Homo sapiens RAPGEF1 Rap guanine nucleotide exchange factor 1 [Q13905]

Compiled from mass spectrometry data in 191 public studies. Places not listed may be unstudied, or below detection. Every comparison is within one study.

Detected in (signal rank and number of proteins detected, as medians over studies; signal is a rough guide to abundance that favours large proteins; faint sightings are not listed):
- pluripotent stem cells — rank 330 of 5600 (1 study)
- AGS cells — rank 570 of 5200 (2 studies, 540 to 610)
- chorionic villi — rank 730 of 1500 (1 study)
- RC-K8 cells — rank 1700 of 7800 (1 study)
- OCI-Ly1 cells — rank 1800 of 7900 (1 study)
- decidua — rank 930 of 1900 (1 study)
- prostate cancer cells — rank 1400 of 4500 (2 studies, 55 to 2800)
- pleura — rank 1900 of 5500 (1 study)
- iPSC-derived microglia — rank 2200 of 6700 (2 studies, 1800 to 2600)
- mature monocyte-derived dendritic cells (Homo sapiens with human herpesvirus 1) — rank 1700 of 3800 (1 study)
- BeWo b30 cells — rank 1600 of 3400 (1 study)
- induced neurons — rank 2600 of 7600 (3 studies, 2000 to 3600)
- mature monocyte-derived dendritic cells — rank 1900 of 3800 (1 study)
- monocyte-derived mature dendritic cells — rank 1900 of 3900 (1 study)
- monocyte-derived mature dendritic cells (Homo sapiens with Human alphaherpesvirus 1) — rank 1900 of 3900 (1 study)
- monocyte-derived mature dendritic cells (Homo sapiens with Human alphaherpesvirus 2) — rank 2000 of 3900 (1 study)
- monocyte-derived macrophages — rank 2500 of 5700 (4 studies, 1500 to 4000)
- soleus muscle — rank 2000 of 3600 (1 study)
- mature monocyte-derived dendritic cells (Homo sapiens with human herpesvirus 2) — rank 2100 of 3800 (1 study)
- white matter — rank 2200 of 4100 (2 studies, 820 to 3600)
- Ramos cells — rank 2900 of 6800 (1 study)
- mesenchymal stem cells — rank 2800 of 6300 (1 study)
- HL-60 cells — rank 2500 of 4800 (2 studies, 1600 to 3400)
- HFFF-TERT fibroblasts (Homo sapiens with human cytomegalovirus) — rank 2800 of 5800 (1 study)
- K562 cells — rank 3400 of 8200 (4 studies, 1600 to 5200)
- mesangial cells — rank 3200 of 6800 (1 study)
- MRC-5 cells — rank 3000 of 5900 (1 study)
- MRC-5 cells (Homo sapiens with Simian adenovirus Y25 with Severe acute respiratory syndrome coronavirus 2) — rank 3100 of 5900 (1 study)
- iPSC-derived neural cells — rank 3700 of 8300 (1 study)
- iPSC-derived neurons — rank 3700 of 8200 (2 studies, 2600 to 4800)
- HCCLM3 cells — rank 3100 of 5800 (1 study)
- placenta barrier model — rank 3500 of 7000 (1 study)
- cortical organoids — rank 3300 of 6100 (1 study)
- THP-1 macrophages (Homo sapiens with Vaccinia virus) — rank 3600 of 7200 (1 study)
- medulloblastoma — rank 3800 of 8200 (1 study)
- HFFF-TERT fibroblasts (Homo sapiens with Human betaherpesvirus 5) — rank 3700 of 7800 (1 study)
- MOLM-13 cells — rank 3400 of 6600 (2 studies, 1400 to 5500)
- blood outgrowth endothelial cells — rank 3900 of 8300 (1 study)
- medulloblastoma tumor — rank 3900 of 8300 (1 study)
- KBM-7 cells — rank 3800 of 7500 (1 study)
- CD8+ CAR-T cells — rank 3500 of 6400 (1 study)
- Huh7 cells — rank 4400 of 10000 (2 studies, 4100 to 4800)
- T2 cells — rank 3000 of 4700 (1 study)
- MCF7 cells — rank 3700 of 7300 (3 studies, 2800 to 5900)
- lung endothelial cells — rank 4000 of 8500 (1 study)
- microglia — rank 3700 of 7200 (1 study)
- PANC-1 cells — rank 3700 of 7100 (2 studies, 2800 to 4600)
- dermal microvascular endothelial cells — rank 3500 of 6500 (1 study)
- embryoid bodies — rank 4300 of 9500 (1 study)
- iPSC-derived macrophages — rank 3200 of 5300 (1 study)
- umbilical vein endothelial cells — rank 3500 of 6200 (2 studies, 3400 to 3600)
- CA1 region of hippocampus — rank 3300 of 5300 (1 study)
- JJN-3 cells — rank 4100 of 8400 (1 study)
- cardiac endothelial cells — rank 4100 of 8400 (1 study)
- hTERT RPE-1 cells — rank 3900 of 7100 (1 study)
- kidney endothelial cells — rank 4200 of 8500 (1 study)
- endothelial colony forming cells — rank 4200 of 8300 (1 study)
- aortic endothelial cells — rank 4300 of 8600 (1 study)
- brain endothelial cells — rank 4300 of 8500 (1 study)
- HUVEC — rank 4300 of 8500 (3 studies, 4000 to 5200)
- skeletal muscle — rank 3300 of 5100 (1 study)
- RKO cells — rank 3900 of 7100 (2 studies, 3600 to 4300)
- iPSC-derived dopaminergic neurons — rank 4400 of 8800 (1 study)
- THP-1 macrophages — rank 3300 of 4900 (3 studies, 2600 to 3300)
- liver endothelial cells — rank 4300 of 8400 (1 study)
- hippocampus — rank 3400 of 5000 (2 studies, 3200 to 3500)
- SK-MEL-28 cells — rank 4900 of 11000 (1 study)
- U2OS cells — rank 4600 of 9300 (2 studies, 3500 to 5600)
- TEX cells — rank 3900 of 6800 (1 study)
- MEL202 R625G-DEG cells — rank 4200 of 7900 (1 study)
- EA.hy926 cells — rank 4300 of 7900 (2 studies, 3400 to 5100)
- T-REx-293 cells — rank 4600 of 8900 (1 study)
- perirhinal cortex — rank 3400 of 4900 (1 study)
- T cells — rank 3500 of 5100 (1 study)
- cerebral organoids — rank 4200 of 7300 (2 studies, 4000 to 4300)
- memory T cells — rank 3600 of 5500 (1 study)
- Hs 578T cells — rank 3600 of 5500 (1 study)
- brain microvascular endothelial cells — rank 3600 of 5300 (1 study)
- lymphoma cell lines — rank 4700 of 9100 (1 study)
- SK-MEL-2 cells — rank 4000 of 6600 (1 study)
- T-ALL cells — rank 4400 of 7500 (1 study)
- HFFF-TERT fibroblasts — rank 4200 of 7000 (1 study)
- iPSC-derived neuronal cells — rank 4400 of 7600 (1 study)
- fibroblasts (Homo sapiens with human cytomegalovirus) — rank 4100 of 6600 (1 study)
- NCI-H929 cells — rank 4700 of 8500 (1 study)
- A549 cells (Homo sapiens with Simian adenovirus Y25 with Severe acute respiratory syndrome coronavirus 2) — rank 4100 of 6400 (1 study)
- OPM-2 cells — rank 4600 of 8100 (1 study)
- iPSC-derived midbrain progenitor cells — rank 4200 of 6700 (1 study)
- NALM-6 cells — rank 4600 of 8100 (1 study)
- melanoma cells — rank 4400 of 7400 (1 study)
- 1321N1 cells — rank 5300 of 11000 (1 study)
- Jurkat cells — rank 4600 of 8100 (4 studies, 1900 to 5400)
- Ewing sarcoma cells — rank 4400 of 7300 (1 study)
- MDA-MB-468 cells — rank 5400 of 11000 (1 study)
- MDA-MB-231 cells — rank 5000 of 9300 (5 studies, 3600 to 6700)
- cancer-associated fibroblasts — rank 4300 of 6700 (2 studies, 4100 to 4500)
- embryonic stem cells — rank 4900 of 8900 (3 studies, 4300 to 6600)
- kidney tubular epithelial cells — rank 5000 of 9200 (1 study)
- HEK293 cells — rank 4900 of 8700 (5 studies, 3200 to 5500)
- pancreatic tumor — rank 4800 of 8200 (2 studies, 3800 to 5800)
- LPS141 cells — rank 4300 of 6600 (1 study)
- LM2 cells — rank 4500 of 7400 (1 study)
- MIA PaCa-2 cells — rank 4100 of 6100 (1 study)
- MM.1S cells — rank 4400 of 7000 (3 studies, 2900 to 4600)
- HFFF-TERT fibroblasts (Homo sapiens with Vaccinia virus) — rank 4500 of 7200 (1 study)
- SEM cells — rank 4900 of 8100 (1 study)
- iPSC-derived astrocytes (Homo sapiens with JC polyomavirus) — rank 4700 of 7600 (1 study)
- LX-2 cells — rank 4700 of 7300 (2 studies, 4500 to 4900)
- HMy2.C1R cells — rank 4800 of 7700 (1 study)
- HAP1 cells — rank 5200 of 9000 (2 studies, 4900 to 5600)
- SaOS-2 cells — rank 4600 of 7000 (1 study)
- MV4-11 cells — rank 5000 of 8100 (2 studies, 4200 to 5800)
- osteoblasts — rank 4700 of 7100 (1 study)
- GSC456 glioblastoma stem cells — rank 4700 of 7000 (1 study)
- GAMG cells — rank 4500 of 6600 (1 study)
- THP-1 cells — rank 4600 of 6600 (2 studies, 4200 to 4900)
- LP-1 cells — rank 5100 of 8100 (1 study)
- A549 cells — rank 5000 of 7900 (4 studies, 3500 to 6100)
- breast tumor — rank 4600 of 6700 (1 study)
- trophectoderm-like cells — rank 5300 of 8600 (1 study)
- induced pluripotent stem cells — rank 5000 of 7700 (6 studies, 4300 to 5700)
- HEK293 Flp-In cells — rank 5200 of 8400 (1 study)
- lentoid bodies — rank 5300 of 8700 (1 study)
- fibroblasts (Homo sapiens with Murine respirovirus) — rank 4900 of 7300 (1 study)
- QBI-293 cells — rank 4800 of 7000 (1 study)
- iPSC-derived retinal pigment epithelium — rank 5000 of 7600 (1 study)
- fibroblasts — rank 5000 of 7300 (1 study)
- D283 Med cells — rank 5700 of 9600 (1 study)
- A-498 cells — rank 5000 of 7400 (1 study)
- foreskin fibroblasts — rank 5000 of 7200 (1 study)
- HEK293T cells — rank 5500 of 8900 (4 studies, 4700 to 6100)
- HCT116 cells — rank 6200 of 11000 (1 study)
- cancer cell lines — rank 5100 of 7300 (1 study)
- NCI-H660 cells — rank 6100 of 9500 (1 study)
- prefrontal cortex — rank 5900 of 8500 (1 study)
- LNCaP cells — rank 6100 of 8800 (1 study)
- iPSC-derived cardiomyocytes — rank 7100 of 11000 (1 study)
- LS180 cells — rank 7400 of 11000 (1 study)

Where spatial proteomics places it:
- cytosol (UniProt gives early endosome) — NCI-H2009 cells, HEK293 cells, A549 cells

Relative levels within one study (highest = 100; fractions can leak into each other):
- haematopoietic and lymphoid cancer cell lines 100, pleura cancer cell lines 88, thyroid cancer cells 72, soft tissue cancer cell lines 70, down to autonomic ganglia cancer cell lines 35
- SUM185PE cells 100, MDA-MB-231 cells 66, MDA-MB-453 cells 56, HCC1599 cells 51, down to HCC1937 cells 37
- PANC-1 cells 100, MIA PaCa-2 cells 36, HPAC cells 20, AsPC-1 cells 5, down to SW1990 cells 1

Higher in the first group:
- primary chronic lymphocytic leukemia B cells from peripheral blood of patients, cultured ex vivo | 24 h after BCR stimulation vs before stimulation | 2x (n=6)
- 10-week cortical organoids differentiated from human induced pluripotent stem cells vs human induced pluripotent stem cells (UCLiOO017-A-1 line) | cortical organoids (IDMA medium) vs undifferentiated iPSCs | 2.2x (n=3)
- human neural stem cells differentiated in culture for 14 days vs human neural stem cells in culture | 14 days of differentiation (PBS) vs undifferentiated | 1.9x (n=3)
- human GSC456 glioblastoma stem cells | YRDC knockdown vs control knockdown, both in high threonine medium | 1.4x (n=4)
- human HEK293T cells | chronic heat stress 39 °C for 4 days vs 37 °C, Hsp90α knockout | 1.7x (n=3)
- human hiPSC-derived Ngn2-induced neurons vs human hiPSCs | Ngn2-induced neurons (18 days) vs hiPSCs | 3.9x (n=2)
- H9 human embryonic stem cells differentiating into induced neurons by NGN2 induction | day 8 vs day 0 of neuronal differentiation | 1.5x (n=2)
- H9 human embryonic stem cells differentiating into induced neurons by NGN2 induction | day 10 vs day 0 of neuronal differentiation | 1.6x (n=2)
- H9 human embryonic stem cells differentiating into induced neurons by NGN2 induction | day 12 vs day 0 of neuronal differentiation | 1.7x (n=2)
- human iPSC-derived cells carrying doxycycline-inducible NGN2, cultured feeder-free | day 7 of neuronal induction vs undifferentiated iPSCs | 2.4x (n=3)
- human iPSC-derived cells carrying doxycycline-inducible NGN2, cultured feeder-free | day 14 of neuronal induction vs undifferentiated iPSCs | 2.9x (n=3)
- human KOLF2.1J iPSCs differentiated into neurons in culture | day 3 of neuronal differentiation vs undifferentiated iPSCs | 1.6x (n=5)
- human KOLF2.1J iPSCs differentiated into neurons in culture | day 7 of neuronal differentiation vs undifferentiated iPSCs | 1.6x (n=5)
- human KOLF2.1J iPSCs differentiated into neurons in culture | day 10 of neuronal differentiation vs undifferentiated iPSCs | 1.7x (n=5)
- human KOLF2.1J iPSCs differentiated into neurons in culture | day 14 of neuronal differentiation vs undifferentiated iPSCs | 1.9x (n=5); this study has 2 more such comparisons
- immortalized human KM155C25 skeletal muscle satellite cells | differentiation day 1 (24 h) vs proliferating myoblasts (day -1) | 1.3x (n=3)
- immortalized human KM155C25 skeletal muscle satellite cells | differentiation day 2 (48 h) vs proliferating myoblasts (day -1) | 1.7x (n=3)
- immortalized human KM155C25 skeletal muscle satellite cells | differentiation day 3 (72 h) vs proliferating myoblasts (day -1) | 2.2x (n=3)
- immortalized human KM155C25 skeletal muscle satellite cells | differentiation day 4 (96 h) vs proliferating myoblasts (day -1) | 2.3x (n=3)
- human MCF7 breast cancer cells | long-term estrogen-deprived (LTED) vs parental, both serum-starved and unstimulated | 2.1x (n=3)
- human MCF7 breast cancer cells | tamoxifen-resistant (TAMR) vs parental, both serum-starved and unstimulated | 2.2x (n=3)
- human MCF7 breast cancer cells | long-term estrogen-deprived (LTED) cells in their own estrogen-free medium vs parental cells in normal medium | 1.8x (n=3)
- human MCF7 breast cancer cells | tamoxifen-resistant (TAMR) cells with 4-hydroxytamoxifen vs parental cells in normal medium | 1.9x (n=3)
- human MCF7 breast cancer cells | long-term estrogen deprivation vs parental regular medium | 1.9x (n=3)
- human MDA-MB-231 breast cancer cells | palbociclib (7 days) vs DMSO, in serum-containing medium | 1.6x (n=2)
- primary human myotubes differentiated in culture from skeletal muscle myoblasts in serum-free medium | day 10 vs day 1 of differentiation, without IGF1 | 4.2x (n=4)
- primary human myotubes differentiated in culture from skeletal muscle myoblasts in serum-free medium | day 10 vs day 1 of differentiation, with IGF1 | 4.1x (n=4)
- human ReNcell neural stem cells differentiated into neurons | day 8 vs day 0 of neuronal induction, 2D culture | 1.7x (n=2)
- human ReNcell neural stem cells differentiated into neurons | day 18 vs day 0 of neuronal induction, 2D culture | 1.8x (n=2)
- human ReNcell neural stem cells differentiated into neurons | day 8 vs day 0 of neuronal induction, 3D culture | 1.4x (n=2)
- human ReNcell neural stem cells differentiated into neurons | day 18 vs day 0 of neuronal induction, 3D culture | 1.4x (n=2)
- human SH-SY5Y neuroblastoma cells | differentiated vs undifferentiated, wild type | 7x (n=3)
- PMA-differentiated human THP-1 macrophages vs human THP-1 cells | PMA-differentiated M0 macrophages vs undifferentiated THP-1 monocytes | 2.1x (n=3)

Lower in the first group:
- primary B cells isolated from human peripheral blood and cultured | EBV infection (2 days) vs uninfected | 1.5x (n=3)
- primary B cells isolated from human peripheral blood and cultured | EBV infection (4 days) vs uninfected | 1.6x (n=3)
- primary B cells isolated from human peripheral blood and cultured | EBV infection (7 days) vs uninfected | 1.6x (n=3)
- primary B cells isolated from human peripheral blood and cultured | EBV infection (14 days) vs uninfected | 1.8x (n=3)
- primary B cells isolated from human peripheral blood and cultured | EBV infection (28 days) vs uninfected | 1.6x (n=3)
- human gingival fibroblasts cultured in vitro | HSV-1 infection 48 h vs 0 h | 2.2x (n=3)
- human gingival fibroblasts cultured in vitro | HSV-1 infection 72 h vs 0 h | 1.7x (n=3)
- human HCT-116 colon cancer cells | CB039 (24 h) vs DMSO | 1.7x (n=4)
- human HEK293T cells | chronic heat stress 39 °C for 1 day vs 37 °C, wild type | 1.7x (n=3)
- hepatic progenitor cells (day 9 of differentiation) derived from human embryonic stem cells | HNF4A SUMO consensus motif mutant (K365R, D367A) vs wild type, at day 9 | quantified only in Day 9 WT (n=4)
- human Ff-I01 iPSCs differentiated into hepatocyte-like cells in 2D culture | day 7 of differentiation vs day 0 iPSCs | 2x (n=3)
- human Ff-I01 iPSCs differentiated into hepatocyte-like cells in 2D culture | day 17 of differentiation vs day 0 iPSCs | 2.1x (n=2)
- human KGN granulosa tumor cells | PUM2 siRNA vs non-targeting siRNA | 2.2x (n=3)
- human LNCaP prostate cancer cells vs human RWPE-1 benign prostate epithelial cells | LNCaP prostate cancer cells vs benign RWPE-1 cells, both in MEM | 2.4x (n=3)
- cytosolic fraction of human MB135 myoblasts with inducible PABPN1 Ala16 | doxycycline-induced expanded PABPN1 (Ala16) vs vehicle | 1.9x (n=3)
- human OPM2 multiple myeloma cells | 3 nM carfilzomib (16 h) vs DMSO | 1.6x (n=3)
- pancreatic cells differentiated in vitro from human embryonic stem cell line HUES8 | day 59 duct-like organoids vs day 13 pancreatic progenitors | 1.5x (n=3)
- human PC3 prostate cancer cells vs human RWPE-1 benign prostate epithelial cells | PC3 prostate cancer cells vs benign RWPE-1 cells, both in MEM | 1.9x (n=3)
- in vitro differentiated human SGBS adipocytes | 10 µM TBBPA vs DMSO (8 days) | 1.5x (n=4)
- formalin-fixed paraffin-embedded testis biopsies from men with azoospermia | Sertoli cell only syndrome vs obstructive azoospermia with normal spermatogenesis | 1.8x (n=9)
- human U251 glioblastoma cells under continuous temozolomide treatment | temozolomide for 3 days vs untreated | 1.6x (n=5)
- human U251 glioblastoma cells under continuous temozolomide treatment | temozolomide for 6 days vs untreated | 2.4x (n=5)

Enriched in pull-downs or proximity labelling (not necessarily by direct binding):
- streptavidin pull-downs from human HEK293T (Flp-In T-REx 293) cells with tetracycline-induced expression of the biotin ligase BirA*, grown with biotin | PSMC2-BirA* pull-down vs BirA* alone | 5.3x (n=4)

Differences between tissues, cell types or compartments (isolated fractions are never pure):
- Homo sapiens CD4+ T cells | nucleus vs cytosol, resting cells | 4.9x lower (n=3)
- Homo sapiens CD4+ T cells | membrane/organelle fraction vs cytosol, resting cells | 3.1x lower (n=3)
- Homo sapiens iPSC-derived cortical neurons | neurites vs somata, wild-type ZNF804A | 1.9x higher (n=5)
- human neural stem cells | nucleus vs whole cell input | 1.6x lower (n=4)

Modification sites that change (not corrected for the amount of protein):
- S214 phosphorylation (Q13905): human BL-2 Burkitt lymphoma cells | 30 min anti-IgM stimulation vs unstimulated, both with DMSO solvent | 4.4x higher (n=2)
- S217 phosphorylation (Q13905): human BL-2 Burkitt lymphoma cells | 30 min anti-IgM stimulation vs unstimulated, both with DMSO solvent | 1.6x higher (n=2)
- S223 phosphorylation (Q13905): human BL-2 Burkitt lymphoma cells | 30 min anti-IgM stimulation vs unstimulated, both with DMSO solvent | 2.2x higher (n=2)
- S253 phosphorylation (Q13905): human BT-474 cells | 10% serum (10 min) vs untreated | 2x lower (n=4)
- S253 phosphorylation (Q13905): human cardiac myocytes (HCM) in culture | 10% serum (10 min) vs untreated | 20x lower (n=4)
- S253 phosphorylation (Q13905): human DLD-1 cells | 10% serum (10 min) vs untreated | 37x lower (n=4)
- S253 phosphorylation (Q13905): human HaCaT cells | 10% serum (10 min) vs untreated | 2x lower (n=4)
- S253 phosphorylation (Q13905): human MIA PaCa-2 cells | 10% serum (10 min) vs untreated | 140x lower (n=4)
- S253 phosphorylation (Q13905): human ML-1 cells | 10% serum (10 min) vs untreated | 18x lower (n=4)
- S253 phosphorylation (Q13905): human SU-DHL-4 cells | additional 10% serum (10 min) vs untreated | 1.8x higher (n=4)
- S281 phosphorylation (Q13905): human NCI-H358 lung cancer cells | MRTX1257 (72 h) vs DMSO | 1.4x higher (n=4)
- S281 phosphorylation (Q13905): human OVCAR5 ovarian cancer cells | cisplatin for 24 h vs untreated, V5 control cells | 2.3x lower (n=4)
- S296 phosphorylation (Q13905): human NCI-H358 lung cancer cells | MRTX1257 (24 h) vs DMSO | 1.3x higher (n=4)
- S296 phosphorylation (Q13905): human NCI-H358 lung cancer cells | MRTX1257 (72 h) vs DMSO | 1.5x higher (n=4)
- S296 phosphorylation (Q13905): human liver cancer cells | PIM3 overexpression vs control | 1.9x higher (n=3)
- S307 phosphorylation (Q13905): human cardiac myocytes (HCM) in culture | 10% serum (10 min) vs untreated | 2.6x lower (n=4)
- S307 phosphorylation (Q13905): human ML-1 cells | 10% serum (10 min) vs untreated | 1.9x lower (n=4)
- S311 phosphorylation (Q13905): human OVCAR5 ovarian cancer cells | cisplatin for 24 h vs untreated, V5-CT45 cells | 1.8x lower (n=4)
- S311 phosphorylation (Q13905): human RPE-1 retinal pigment epithelial cells | DYRK1A(WT)-SFB overexpression vs parental | 1.8x lower (n=4)
- S311 phosphorylation (Q13905): human RPE-1 retinal pigment epithelial cells | kinase-dead DYRK1A(K188R)-SFB vs wild-type DYRK1A-SFB overexpression | 1.4x higher (n=4)
- S314 phosphorylation (Q13905): human cardiac myocytes (HCM) in culture | 10% serum (10 min) vs untreated | 1.6x lower (n=4)
- S314 phosphorylation (Q13905): human skin-derived mast cells cultured from skin | SCF (8 min) vs untreated | 2.1x lower (n=3)
- S314 phosphorylation (Q13905): human skin-derived mast cells cultured from skin | SCF (30 min) vs untreated | 1.7x lower (n=3)
- S314 phosphorylation (Q13905): human skin-derived mast cells cultured from foreskin tissue | SCF (8 min) vs untreated | 2.1x lower (n=3)
- S314 phosphorylation (Q13905): human skin-derived mast cells cultured from foreskin tissue | SCF (30 min) vs untreated | 1.7x lower (n=3)
- S335 phosphorylation (Q13905): human BT-474 cells | 10% serum (10 min) vs untreated | 1.6x higher (n=4)
- S335 phosphorylation (Q13905): human cardiac myocytes (HCM) in culture | 10% serum (10 min) vs untreated | 2x higher (n=4)
- S335 phosphorylation (Q13905): human coronary artery endothelial cells in culture | VEGFA (15 min) vs untreated | quantified only in VEGFA 15 min (n=4)
- S335 phosphorylation (Q13905): human HaCaT cells | 10% serum (10 min) vs untreated | 4.6x higher (n=4)
- S335 and/or S338 phosphorylation (Q13905): differentiated human SGBS adipocytes at day 12 | 2 µM rosiglitazone vs solvent control | 7.1x higher (n=4)
- S349 phosphorylation (Q13905): human cardiac myocytes (HCM) in culture | 10% serum (10 min) vs untreated | 4.2x lower (n=4)
- S353 phosphorylation (Q13905): human BL-2 Burkitt lymphoma cells | 30 min anti-IgM stimulation vs unstimulated, both with DMSO solvent | 1.4x higher (n=2)
- S360 phosphorylation (Q13905): human BL-2 Burkitt lymphoma cells | 30 min anti-IgM stimulation vs unstimulated, both with DMSO solvent | 1.3x lower (n=2)
- S360 phosphorylation (Q13905): human coronary artery endothelial cells in culture | VEGFA (15 min) vs untreated | 2.2x lower (n=4)
- S360 phosphorylation (Q13905): human Jurkat T cells | activation for 6 h vs unstimulated | 1.8x lower (n=3)
- S360 phosphorylation (Q13905): human PANC-1 pancreatic carcinoma cells | vvDD-IL2 vaccinia virus infection vs mock | 1.8x lower (n=4)
- S360 phosphorylation (Q13905): human retinal pigment epithelial cells | USP7 inhibitor (4 h) vs untreated | 1.4x lower (n=2)
- S360 phosphorylation (Q13905): human retinal pigment epithelial cells | okadaic acid vs untreated | 2x lower (n=3)
- S360 phosphorylation (Q13905): human RPE1 epithelial cells | DYRK1B-SFB overexpression (doxycycline, 36 h) vs DYRK1B control line | 1.7x lower (n=2)
- S371 phosphorylation (Q13905): human BL-2 Burkitt lymphoma cells | 30 min anti-IgM stimulation vs unstimulated, both with DMSO solvent | 2.4x lower (n=2)
- S463 phosphorylation (Q13905): human RPE1 epithelial cells | DYRK1B-SFB overexpression (doxycycline, 36 h) vs DYRK1B control line | 2x lower (n=2)
- S652 phosphorylation (Q13905): human BL-2 Burkitt lymphoma cells | 30 min anti-IgM stimulation vs unstimulated, both with DMSO solvent | 1.5x higher (n=2)
- S658 phosphorylation (Q13905): human BL-2 Burkitt lymphoma cells | 30 min anti-IgM stimulation vs unstimulated, both with DMSO solvent | 1.3x higher (n=2)
- S91 phosphorylation (Q13905): human BL-2 Burkitt lymphoma cells | 30 min anti-IgM stimulation vs unstimulated, both with DMSO solvent | 2x higher (n=2)
- T29 phosphorylation (Q13905): human BL-2 Burkitt lymphoma cells | 30 min anti-IgM stimulation vs unstimulated, both with DMSO solvent | 3.9x lower (n=2)
- T310 phosphorylation (Q13905): human RPE1 epithelial cells | DYRK1B-SFB overexpression (doxycycline, 36 h) vs DYRK1B control line | 1.6x higher (n=2)